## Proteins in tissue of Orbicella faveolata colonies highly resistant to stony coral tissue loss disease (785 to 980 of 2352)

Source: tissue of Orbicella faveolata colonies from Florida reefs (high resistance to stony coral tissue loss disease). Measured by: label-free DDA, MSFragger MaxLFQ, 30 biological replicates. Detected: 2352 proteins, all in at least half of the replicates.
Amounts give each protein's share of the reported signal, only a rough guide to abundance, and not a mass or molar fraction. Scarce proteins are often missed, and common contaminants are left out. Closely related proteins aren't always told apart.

| gene or accession | protein | share (%) | seen in |
| --- | --- | --- | --- |
| XP_020623026.1 | calcium/calmodulin-dependent protein kinase type 1D-like | 0.021 | 22/30 |
| XP_020631343.1 | alanine--tRNA ligase, cytoplasmic-like | 0.021 | 30/30 |
| XP_020619781.1 | di-N-acetylchitobiase-like | 0.021 | 26/30 |
| PFX31507.1 | Serine/threonine-protein | 0.021 | 30/30 |
| XP_020609742.1 | AP-1 complex subunit gamma-1-like | 0.021 | 30/30 |
| XP_020605327.1 | lipoxygenase homology domain-containing protein 1-like | 0.021 | 29/30 |
| XP_020611346.1 | D-3-phosphoglycerate dehydrogenase-like | 0.021 | 30/30 |
| XP_020610007.1 | tolloid-like protein 2 isoform X1 | 0.021 | 29/30 |
| XP_020620637.1 | CD151 antigen-like | 0.021 | 30/30 |
| XP_020630791.1 | collagen alpha-2(IV) chain-like | 0.021 | 30/30 |
| XP_022804025.1 | vacuolar protein sorting-associated protein 26B-like | 0.021 | 20/30 |
| XP_020609207.1 | asparagine synthetase [glutamine-hydrolyzing]-like | 0.021 | 30/30 |
| XP_020630555.1 | eukaryotic translation initiation factor 5A-1-like isoform X2 | 0.021 | 29/30 |
| XP_020607799.1 | laminin subunit alpha-like | 0.021 | 30/30 |
| PFX18847.1 | Dihydropyrimidinase | 0.021 | 29/30 |
| XP_020630312.1 | bifunctional glutamate/proline--tRNA ligase-like | 0.021 | 30/30 |
| XP_020630097.1 | glutathione S-transferase 1-like | 0.021 | 26/30 |
| XP_020619185.1 | alpha-L-fucosidase-like | 0.021 | 27/30 |
| XP_020626909.1 | aldehyde dehydrogenase family 9 member A1-A-like | 0.021 | 29/30 |
| XP_020623998.1 | mitochondrial 2-oxoglutarate/malate carrier protein-like | 0.021 | 30/30 |
| PFX27672.1 | Proteasome | 0.021 | 30/30 |
| XP_020631890.1 | calcium/calmodulin-dependent protein kinase type IV-like | 0.021 | 30/30 |
| XP_020616984.1 | retinal rod rhodopsin-sensitive cGMP 3',5'-cyclic phosphodiesterase subunit delta-like | 0.021 | 29/30 |
| XP_020618030.1 | carbonic anhydrase 2-like isoform X1 | 0.021 | 27/30 |
| XP_020612659.1 | fatty aldehyde dehydrogenase-like | 0.021 | 30/30 |
| XP_020612202.1 | chymotrypsinogen B-like | 0.021 | 29/30 |
| XP_020625030.1 | tubulin alpha-1C chain-like | 0.021 | 30/30 |
| XP_020622799.1 | coadhesin-like isoform X1 | 0.021 | 30/30 |
| XP_020603263.1 | charged multivesicular body protein 4b-like | 0.021 | 30/30 |
| XP_020612318.1 | cdc42-interacting protein 4 homolog | 0.021 | 30/30 |
| XP_020615245.1 | puromycin-sensitive aminopeptidase-like protein | 0.02 | 30/30 |
| XP_020608875.1 | PDZ and LIM domain protein 7-like isoform X2 | 0.02 | 29/30 |
| XP_020622924.1 | ubiquitin-conjugating enzyme E2 N-like | 0.02 | 23/30 |
| XP_020607518.1 | L-gulonolactone oxidase-like | 0.02 | 29/30 |
| XP_020627586.1 | dihydropteridine reductase-like | 0.02 | 30/30 |
| XP_020620004.1 | 60S ribosomal protein L17-like | 0.02 | 29/30 |
| XP_020602213.1 | glycine--tRNA ligase-like | 0.02 | 30/30 |
| XP_020601996.1 | propionyl-CoA carboxylase beta chain, mitochondrial-like | 0.02 | 30/30 |
| PFX30747.1 | Acetyl-coenzyme | 0.02 | 30/30 |
| XP_020607089.1 | succinate--CoA ligase | 0.02 | 30/30 |
| XP_020626065.1 | aly/REF export factor 2-like | 0.02 | 24/30 |
| XP_020606275.1 | coatomer subunit beta-like | 0.02 | 30/30 |
| XP_020629986.1 | uncharacterized protein LOC110067051 isoform X1 | 0.02 | 30/30 |
| XP_020632139.1 | endoplasmic reticulum resident protein 44-like | 0.02 | 30/30 |
| XP_020608845.1 | reticulon-3-like | 0.02 | 29/30 |
| XP_020614642.1 | cGMP-dependent protein kinase 1-like isoform X4 | 0.02 | 30/30 |
| XP_020613781.1 | tyrosine-protein kinase SRK2-like | 0.02 | 30/30 |
| XP_020625106.1 | probable medium-chain specific acyl-CoA dehydrogenase, mitochondrial | 0.02 | 30/30 |
| XP_020611142.1 | myoferlin-like | 0.02 | 30/30 |
| XP_020600746.1 | adenosylhomocysteinase 2-like isoform X1 | 0.02 | 30/30 |
| XP_020610470.1 | uncharacterized protein LOC110049044 | 0.02 | 23/30 |
| XP_020618583.1 | hemicentin-1-like | 0.02 | 30/30 |
| XP_020614905.1 | plasma membrane calcium-transporting ATPase 2-like | 0.02 | 29/30 |
| XP_020614619.1 | mitochondrial carrier homolog 2-like | 0.02 | 30/30 |
| XP_020628726.1 | septin-7-like isoform X1 | 0.02 | 30/30 |
| PFX32332.1 | Stress-70 | 0.02 | 30/30 |
| XP_020627406.1 | calponin-3-like isoform X2 | 0.02 | 17/30 |
| XP_020627054.1 | ATP synthase subunit g, mitochondrial-like | 0.02 | 17/30 |
| XP_020616180.1 | uncharacterized protein LOC110054181 | 0.02 | 30/30 |
| XP_020621661.1 | hydroxyethylthiazole kinase-like | 0.02 | 26/30 |
| XP_029194584.1 | trifunctional enzyme subunit beta, mitochondrial-like | 0.02 | 28/30 |
| XP_020621620.1 | calpain-5-like | 0.02 | 30/30 |
| XP_020609064.1 | mitochondrial enolase superfamily member 1-like | 0.02 | 27/30 |
| XP_020622166.1 | pyruvate dehydrogenase E1 component subunit alpha, mitochondrial-like isoform X1 | 0.02 | 30/30 |
| XP_020612279.1 | uncharacterized protein LOC110050703 | 0.02 | 29/30 |
| XP_020601783.1 | RNA-binding protein Musashi homolog 2-like | 0.02 | 30/30 |
| XP_020619456.1 | endoplasmic reticulum aminopeptidase 1-like isoform X1 | 0.02 | 30/30 |
| XP_020614672.1 | protein lin-41-like | 0.02 | 30/30 |
| XP_020607093.1 | ribosome-binding protein 1-like | 0.02 | 30/30 |
| XP_020618485.1 | pterin-4-alpha-carbinolamine dehydratase-like | 0.02 | 27/30 |
| XP_020604277.1 | serine/threonine-protein phosphatase 2A 56 kDa regulatory subunit epsilon isoform-like | 0.02 | 30/30 |
| XP_020605437.1 | uncharacterized protein LOC110044255 | 0.019 | 30/30 |
| XP_020629997.1 | calcium-binding mitochondrial carrier protein Aralar2-like | 0.019 | 30/30 |
| XP_020607028.1 | ADP-ribosylation factor-like protein 3 | 0.019 | 29/30 |
| XP_020618229.1 | uncharacterized protein LOC110056127 | 0.019 | 21/30 |
| XP_020609790.1 | pancreatic secretory granule membrane major glycoprotein | 0.019 | 25/30 |
| XP_020617804.1 | T-complex protein 1 subunit alpha-like | 0.019 | 30/30 |
| XP_020630436.1 | uncharacterized protein LOC110067450 | 0.019 | 30/30 |
| XP_020615655.1 | integrin beta-1-like | 0.019 | 30/30 |
| XP_020611607.1 | sodium- and chloride-dependent | 0.019 | 30/30 |
| XP_020622235.1 | homogentisate 1,2-dioxygenase-like | 0.019 | 29/30 |
| XP_020619067.1 | beta,beta-carotene 9',10'-oxygenase-like | 0.019 | 30/30 |
| XP_029194826.1 | peptidyl-prolyl cis-trans isomerase B-like | 0.019 | 29/30 |
| XP_020627561.1 | V-type proton ATPase 116 kDa subunit a-like | 0.019 | 30/30 |
| XP_020605072.1 | nucleobindin-2-like | 0.019 | 29/30 |
| XP_020613959.1 | uncharacterized protein LOC110052171 | 0.019 | 30/30 |
| XP_020616709.1 | major vault protein-like isoform X1 | 0.019 | 30/30 |
| XP_020602400.1 | coatomer subunit delta-like | 0.019 | 30/30 |
| RMX61485.1 | hypothetical | 0.019 | 17/30 |
| XP_020620101.1 | T-complex protein 1 subunit theta-like | 0.019 | 30/30 |
| XP_020601760.1 | sulfide:quinone oxidoreductase, mitochondrial-like | 0.019 | 30/30 |
| PFX32826.1 | Hydroxyacyl-coenzyme | 0.019 | 29/30 |
| XP_020630384.1 | uncharacterized protein LOC110067397 | 0.019 | 30/30 |
| XP_020613779.1 | cytochrome c oxidase subunit 5B, mitochondrial-like | 0.019 | 29/30 |
| XP_020628724.1 | probable aminopeptidase NPEPL1 | 0.019 | 30/30 |
| XP_020609741.1 | kinesin-like protein KIF28P | 0.019 | 30/30 |
| XP_020611212.1 | cytosolic 10-formyltetrahydrofolate dehydrogenase-like | 0.019 | 30/30 |
| XP_020606361.1 | uncharacterized protein LOC110045097 | 0.019 | 30/30 |
| XP_020612729.1 | stress-70 protein, mitochondrial-like | 0.019 | 30/30 |
| XP_020616183.1 | cytoplasmic aconitate hydratase-like isoform X1 | 0.019 | 30/30 |
| XP_020619512.1 | protein ERGIC-53-like | 0.019 | 28/30 |
| RMX38295.1 | hypothetical | 0.019 | 19/30 |
| XP_020622663.1 | cAMP-dependent protein kinase type I-alpha regulatory subunit-like isoform X1 | 0.019 | 30/30 |
| RMX56240.1 | hypothetical | 0.019 | 20/30 |
| XP_020612646.1 | uncharacterized protein LOC110051013 | 0.019 | 29/30 |
| XP_020625850.1 | T-complex protein 1 subunit gamma-like | 0.019 | 30/30 |
| XP_020605392.1 | uncharacterized protein LOC110044221 isoform X1 | 0.019 | 30/30 |
| XP_020632757.1 | uncharacterized protein LOC110069574 | 0.019 | 19/30 |
| XP_020612146.1 | uncharacterized protein LOC110050560 | 0.019 | 19/30 |
| XP_020606690.1 | vesicle-associated membrane protein-associated protein B/C-like isoform X1 | 0.018 | 30/30 |
| RMX42421.1 | hypothetical | 0.018 | 30/30 |
| XP_020632199.1 | C-1-tetrahydrofolate synthase, cytoplasmic-like | 0.018 | 24/30 |
| XP_020615967.1 | alpha-L-fucosidase-like isoform X1 | 0.018 | 24/30 |
| XP_020617272.1 | calumenin-B-like | 0.018 | 28/30 |
| XP_020630995.1 | ZP domain-containing protein-like | 0.018 | 30/30 |
| XP_020629173.1 | serine/arginine-rich splicing factor 10-like | 0.018 | 23/30 |
| XP_020611469.1 | integrin alpha-8-like | 0.018 | 30/30 |
| XP_020620778.1 | nucleosome assembly protein 1-like 1 | 0.018 | 30/30 |
| XP_020618329.1 | 40S ribosomal protein S21-like | 0.018 | 29/30 |
| XP_020608488.1 | protein mago nashi homolog | 0.018 | 27/30 |
| XP_020632810.1 | probable signal peptidase complex subunit 2 | 0.018 | 28/30 |
| XP_020618307.1 | putative acyl-coenzyme A oxidase 3.2, peroxisomal | 0.018 | 30/30 |
| XP_020607821.1 | serine/arginine-rich splicing factor 1A-like | 0.018 | 30/30 |
| XP_020604915.1 | uncharacterized protein LOC110043756 | 0.018 | 30/30 |
| XP_020622234.1 | beta-arrestin-1-like | 0.018 | 29/30 |
| PFX16801.1 |  | 0.018 | 30/30 |
| XP_022805773.1 | GTP-binding protein SAR1b-like | 0.018 | 29/30 |
| XP_020621799.1 | vacuolar protein sorting-associated protein 13A-like | 0.018 | 30/30 |
| XP_020629854.1 | unconventional myosin-XVIIIa-like | 0.018 | 30/30 |
| XP_020616464.1 | tricarboxylate transport protein, mitochondrial-like | 0.018 | 29/30 |
| XP_020627005.1 | pyruvate dehydrogenase E1 component subunit beta, mitochondrial-like | 0.018 | 30/30 |
| XP_020614629.1 | disks large homolog 1-like isoform X1 | 0.018 | 30/30 |
| XP_020600495.1 | lamina-associated polypeptide 2, isoforms beta/gamma-like | 0.018 | 29/30 |
| AFP52951.1 | beta-actin | 0.018 | 20/30 |
| XP_020631133.1 | uncharacterized protein LOC110068101 | 0.018 | 22/30 |
| XP_020612942.1 | ruvB-like 2 | 0.018 | 30/30 |
| XP_020618918.1 | selenoprotein M-like | 0.018 | 23/30 |
| XP_020616724.1 | uncharacterized protein LOC110054708 | 0.017 | 30/30 |
| XP_020605842.1 | 3-ketoacyl-CoA thiolase, mitochondrial-like | 0.017 | 30/30 |
| AAV54099.1 | green | 0.017 | 20/30 |
| XP_020622914.1 | acylamino-acid-releasing enzyme-like isoform X1 | 0.017 | 30/30 |
| XP_020604794.1 | hydroxysteroid dehydrogenase-like protein 2 | 0.017 | 30/30 |
| XP_020627471.1 | 4-hydroxyphenylpyruvate dioxygenase-like isoform X1 | 0.017 | 30/30 |
| XP_020628304.1 | tyrosinase-like | 0.017 | 30/30 |
| PFX24067.1 |  | 0.017 | 27/30 |
| XP_020623462.1 | serine/threonine-protein kinase Sgk1-like | 0.017 | 30/30 |
| XP_020631773.1 | putative phospholipase B-like 2 | 0.017 | 29/30 |
| XP_020614070.1 | soma ferritin-like isoform X4 | 0.017 | 26/30 |
| XP_027046710.1 | dynein beta chain, ciliary-like | 0.017 | 28/30 |
| PFX34705.1 | Choline | 0.017 | 23/30 |
| XP_020620797.1 | acyl-CoA synthetase short-chain family member 3, mitochondrial-like | 0.017 | 30/30 |
| XP_020613651.1 | ATP-citrate synthase-like | 0.017 | 30/30 |
| XP_020632340.1 | CUB domain-containing protein-like | 0.017 | 29/30 |
| XP_020631251.1 | GDP-mannose 4,6 dehydratase-like isoform X1 | 0.017 | 30/30 |
| XP_020630114.1 | complement C3-like | 0.017 | 30/30 |
| XP_020632458.1 | collagen alpha-6(VI) chain-like | 0.017 | 30/30 |
| XP_020608397.1 | uncharacterized protein LOC110047016 | 0.017 | 30/30 |
| XP_020628730.1 | NADH dehydrogenase [ubiquinone] flavoprotein 2, mitochondrial-like | 0.017 | 30/30 |
| XP_020623906.1 | daple-like protein | 0.017 | 27/30 |
| XP_020617355.1 | hypoxia up-regulated protein 1-like | 0.017 | 30/30 |
| XP_020619845.1 | ubiquitin carboxyl-terminal hydrolase isozyme L3-like | 0.017 | 30/30 |
| XP_020603163.1 | zinc finger RNA-binding protein-like | 0.017 | 30/30 |
| XP_020600524.1 | uncharacterized protein LOC110039721 isoform X1 | 0.017 | 23/30 |
| XP_020617442.1 | polyadenylate-binding protein 4-like | 0.017 | 30/30 |
| XP_020629286.1 | UPF0676 protein C1494.01-like | 0.017 | 29/30 |
| XP_020630846.1 | mechanosensory protein 2-like | 0.017 | 30/30 |
| XP_022778610.1 | cytosolic non-specific dipeptidase-like isoform X2 | 0.017 | 19/30 |
| XP_020630433.1 | prostamide/prostaglandin F synthase-like | 0.017 | 27/30 |
| XP_020627448.1 | peptidyl-prolyl cis-trans isomerase FKBP3-like | 0.017 | 30/30 |
| XP_020623796.1 | alpha-adducin-like | 0.017 | 30/30 |
| XP_020619252.1 | RNA-binding protein 45-like | 0.017 | 23/30 |
| XP_020631988.1 | glucosamine-6-phosphate isomerase 2-like | 0.017 | 29/30 |
| XP_020608571.1 | neutral alpha-glucosidase AB-like | 0.017 | 30/30 |
| XP_020626024.1 | uncharacterized protein LOC110063391 isoform X1 | 0.017 | 30/30 |
| XP_020601112.1 | cell cycle control protein 50A-like isoform X1 | 0.017 | 19/30 |
| XP_020617257.1 | calumenin-like | 0.017 | 29/30 |
| XP_020614754.1 | epididymal secretory protein E1-like | 0.017 | 26/30 |
| XP_020616810.1 | vesicle-fusing ATPase-like | 0.016 | 30/30 |
| XP_020603582.1 | T-complex protein 1 subunit delta-like isoform X1 | 0.016 | 30/30 |
| XP_020623369.1 | serine/threonine-protein kinase PAK 3-like isoform X1 | 0.016 | 30/30 |
| XP_020622825.1 | ornithine carbamoyltransferase, mitochondrial-like | 0.016 | 30/30 |
| XP_020603144.1 | proteasome subunit alpha type-4-like | 0.016 | 30/30 |
| XP_020625234.1 | branched-chain-amino-acid aminotransferase-like | 0.016 | 30/30 |
| XP_020611649.1 | endophilin-A2-like | 0.016 | 30/30 |
| XP_020612847.1 | 26S proteasome non-ATPase regulatory subunit 3-like | 0.016 | 30/30 |
| XP_020604040.1 | membrane-associated progesterone receptor component 2-like | 0.016 | 30/30 |
| XP_020607935.1 | cytochrome b-c1 complex subunit 2, mitochondrial-like | 0.016 | 30/30 |
| XP_020621410.1 | 1,4-alpha-glucan-branching enzyme-like | 0.016 | 29/30 |
| XP_020605727.1 | uncharacterized protein LOC110044513 isoform X1 | 0.016 | 30/30 |
| XP_020602694.1 | aspartate aminotransferase, cytoplasmic-like | 0.016 | 27/30 |
| XP_020632811.1 | phosphatidylinositol transfer protein beta isoform-like | 0.016 | 27/30 |
| XP_020606992.1 | protein D2-like | 0.016 | 28/30 |
| RMX56773.1 | hypothetical | 0.016 | 30/30 |
| XP_020632155.1 | EH domain-containing protein 3-like | 0.016 | 30/30 |
| XP_020615865.1 | collagen alpha-4(VI) chain-like | 0.016 | 30/30 |
| XP_020612496.1 | cilia- and flagella-associated protein 36-like isoform X1 | 0.016 | 30/30 |